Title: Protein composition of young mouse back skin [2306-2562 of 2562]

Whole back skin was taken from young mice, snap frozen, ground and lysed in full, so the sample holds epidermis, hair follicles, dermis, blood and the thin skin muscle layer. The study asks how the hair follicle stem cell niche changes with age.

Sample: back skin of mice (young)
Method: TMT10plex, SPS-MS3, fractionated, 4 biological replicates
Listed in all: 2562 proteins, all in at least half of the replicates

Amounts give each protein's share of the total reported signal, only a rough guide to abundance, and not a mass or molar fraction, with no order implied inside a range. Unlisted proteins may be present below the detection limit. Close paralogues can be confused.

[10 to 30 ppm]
Acad8 [Q9D7B6]
Agt [P11859]
Ank3 [G5E8K5]
Ankrd17 [Q99NH0]
Arfgap1 [Q9EPJ9]
Arfgap2 [Q99K28]
Arl1 [P61211]
Asrgl1 [Q8C0M9]
Bag6 [Q9Z1R2]
C1rb/C1ra [Q8CFG9]
Camk1/Camk1d [Q91YS8]
Cc2d1a [Q8K1A6]
Ccdc22 [Q9JIG7]
Cd81 [P35762]
Cdk5rap3 [Q99LM2]
Cert1 [Q9EQG9]
Coq6 [Q8R1S0]
Cpxm1 [Q9Z100]
Ctsz [Q9WUU7]
Dnajc11 [Q5U458]
Dnajc7 [Q9QYI3]
Dnmt1 [P13864]
Dpp9 [Q8BVG4]
Elmo1 [Q8BPU7]
Eml3 [Q8VC03]
Enoph1 [Q8BGB7]
Eps8 [Q08509]
Epx [P49290]
Erap1 [Q9EQH2]
Erc1 [Q99MI1]
Erlec1 [Q8VEH8]
Fcho2 [Q3UQN2]
Fto [Q8BGW1]
Fut11 [Q8BHC9]
Gaa [P70699]
Gcsh [Q91WK5]
Gga1/Gga2/Gga3 [Q8R0H9]
Git1 [Q68FF6]
Glt8d2 [Q640P4]
Gmds [Q8K0C9]
Golga4 [Q91VW5]
Grcc10 [O35127]
Gsta4 [P24472]
Gvin1 [Q80SU7]
H2-Eb1 [P04231]
H6pd [Q8CFX1]
Herc4 [Q6PAV2]
Hip1 [Q8VD75]
Hs1bp3 [Q3TC93]
Ifi30 [Q9ESY9]
Ifi35 [Q9D8C4]
Ift122 [Q6NWV3]
Igf2r [Q07113]
Il6st [Q00560]
Inpp1 [P49442]
Inpp5d [Q9ES52]
Isca2 [Q9DCB8]
Itga7 [Q61738]
Itsn2 [Q9Z0R6]
Kpna4/Kpna3 [O35343]
Kyat3 [Q71RI9]
Lars2 [Q8VDC0]
Lemd2 [Q6DVA0]
Lrba [Q9ESE1]
Man2a1 [P27046]
Mars1 [Q68FL6]
Mndal [D0QMC3]
Mta1 [Q8K4B0]
Mthfd1l [Q3V3R1]
Naa15 [Q80UM3]
Nbas [E9Q411]
Nln [Q91YP2]
Nmt1 [O70310]
Nup43 [P59235]
Nup98 [Q6PFD9]
Osbpl11 [Q8CI95]
Osbpl3 [Q9DBS9]
P3h4 [Q8K2B0]
Pdgfrb [P05622]
Pdlim4 [P70271]
Pin1 [Q9QUR7]
Plpbp [Q9Z2Y8]
Pml [Q60953]
Polr2b [Q8CFI7]
Ppp2r5d [Q91V89]
Rabep2 [Q91WG2]
Rcc1 [Q8VE37]
Retn [Q99P87]
Rps6ka3 [P18654]
Slc12a9 [Q99MR3]
Slc25a13 [Q9QXX4]
Slit3 [Q9WVB4]
Snrnp40 [Q6PE01]
Snrpg [P62309]
Sphk2 [Q9JIA7]
Sptb [P15508]
Srp19 [Q9D7A6]
Stx7 [O70439]
Sytl1 [Q99N80]
Tinagl1 [Q99JR5]
Tm9sf2 [P58021]
Tmx4 [Q8C0L0]
Tns3 [Q5SSZ5]
Tubb6 [Q922F4]
Uba5 [Q8VE47]
Uba6 [Q8C7R4]
Ube2k [P61087]
Ubp1 [Q811S7]
Ubxn4 [Q8VCH8]
Ufl1 [Q8CCJ3]
Vamp3 [P63024]
Vps25 [Q9CQ80]

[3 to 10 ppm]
Abcc1 [O35379]
Ablim3 [Q69ZX8]
Aida [Q8C4Q6]
Alox15 [P39654]
Ano10 [Q8BH79]
Aqr [Q8CFQ3]
Arhgef12 [Q8R4H2]
Arrb1 [Q8BWG8]
Atg7 [Q9D906]
Cadm3 [Q99N28]
Cd14 [P10810]
Cd209d [Q91ZW8]
Cdc73 [Q8JZM7]
Cdh5 [P55284]
Celsr2 [Q9R0M0]
Ces2g [E9PV38]
Clec2d/Clec2g [Q91V08]
Cmpk2 [Q3U5Q7]
Cops3 [O88543]
Copz2 [Q9JHH9]
Cpsf3 [Q9QXK7]
Cpxm2 [Q9D2L5]
Cstf2/Cstf2t [Q8BIQ5]
Ctps2 [P70303]
Cul2 [Q9D4H8]
Daam1/Daam2 [Q8BPM0]
Dcakd [Q8BHC4]
Dctn3 [Q9Z0Y1]
Ddx42 [Q810A7]
Dhx30 [Q99PU8]
Dip2b [Q3UH60]
Dnaja3 [Q99M87]
Dnm3 [Q8BZ98]
Dpp7 [Q9ET22]
Dpysl5 [Q9EQF6]
Dysf [Q9ESD7]
Ear6 [Q923L7]
Efl1 [Q8C0D5]
Efnb1 [P52795]
Eif4a2 [P10630]
Eif5b [Q05D44]
Emilin2 [Q8K482]
F13b [Q07968]
Fahd2a [Q3TC72]
FAM120A [Q6A0A9]
Fen1 [P39749]
Fmnl1 [Q9JL26]
Fmr1 [P35922]
Fndc3b [Q6NWW9]
Frem2 [Q6NVD0]
Fxr2 [Q9WVR4]
Gipc3 [Q8R5M0]
H2-Q10 [P01898]
Hddc2 [Q3SXD3]
Hebp2 [Q9WU63]
Hmgcl [P38060]
Hmox1 [P14901]
Igbp1 [Q61249]
Ighv1-81 [A0A075B5Y4]
Ighv8-13 [A0A075B5Y0]
Igkv1-35 [P01631]
Igsf8 [Q8R366]
Kank1 [E9Q238]
Kbtbd11 [Q8BNW9]
Krt2 [Q3TTY5]
Lmo7 [E9PYI7]
Lonp2 [Q9DBN5]
Loxl4 [Q924C6]
Luc7l3 [Q5SUF2]
Meaf6 [Q2VPQ9]
Mfn1 [Q811U4]
Mpp1 [P70290]
Mpp7 [Q8BVD5]
Msh2 [P43247]
Mtmr1 [Q9Z2C4]
Myo1e [E9Q634]
Nae1 [Q8VBW6]
Ncbp1 [Q3UYV9]
Ndufs8 [Q8K3J1]
Nfyb [P63139]
Nfyc [P70353]
Nipsnap2 [O55126]
Nup205 [B9EJ54]
P3h3 [Q8CG70]
Pacsin3 [Q99JB8]
Padi3/Padi4 [Q9Z184]
Pakap [O54931]
Papss1 [Q60967]
Pdk1 [Q8BFP9]
Pdp1 [Q3UV70]
Pecam1 [Q08481]
Pef1 [Q8BFY6]
Plaa [P27612]
Plcg1 [Q62077]
Plekha7 [Q3UIL6]
Plod3 [Q9R0E1]
Plvap [Q91VC4]
Poglut3 [G5E897]
Ppfia1 [B2RXW8]
Ppp5c [Q60676]
Prg2 [Q61878]
Prkg1 [P0C605]
Prpf4 [Q9DAW6]
Psmb10 [O35955]
Ptges2 [Q8BWM0]
Ptgs1 [P22437]
Pxdn [Q3UQ28]
Q6PIU9, Uncharacterized protein FLJ45252 homolog
Q91V76, Ester hydrolase C11orf54 homolog
Rasa1 [E9PYG6]
Raver1 [Q9CW46]
Rps6ka1/Rps6ka2 [P18653]
S100b [P50114]
Sbf1 [Q6ZPE2]
Scrn2 [Q8VCA8]
Sec16a [E9QAT4]
Serpina1a [P07758]
Sirpa [P97797]
Sirt2 [Q8VDQ8]
Smchd1 [Q6P5D8]
Srpra [Q9DBG7]
Stambp [Q9CQ26]
Stard10 [Q9JMD3]
Stx16 [Q8BVI5]
Stxbp1 [O08599]
Suox [Q8R086]
Tbc1d9b [Q5SVR0]
Tgfb1i1 [Q62219]
Tle3 [Q3TY99]
Tmod1 [P49813]
Tnmd [Q9EP64]
Tprg1l [Q9DBS2]
Trim3 [Q9R1R2]
Txndc17 [Q9CQM5]
Uba3 [Q8C878]
Ubtf [P25976]
Usp15 [Q8R5H1]
Vps13c [Q8BX70]
Vrk1 [Q80X41]
Washc4 [Q3UMB9]
Xrn1 [P97789]
Yap1 [P46938]
Yes1 [Q04736]

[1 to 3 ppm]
P01638, Ig kappa chain V-V region L6
Rnf2